Chaetomium thermophilum CTHT_0051230 cysteine desulfurase

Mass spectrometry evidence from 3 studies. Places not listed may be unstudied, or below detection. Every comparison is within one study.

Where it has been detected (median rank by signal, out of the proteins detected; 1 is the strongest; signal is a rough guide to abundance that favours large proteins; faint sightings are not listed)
mycelium  rank 610 of 3700 (1 study)
cultured cells  rank 720 of 5000 (1 study)

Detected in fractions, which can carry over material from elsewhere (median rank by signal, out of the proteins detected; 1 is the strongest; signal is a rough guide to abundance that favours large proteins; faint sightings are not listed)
cultured cells, high-molecular-weight SEC fractions  rank 320 of 3000 (1 study)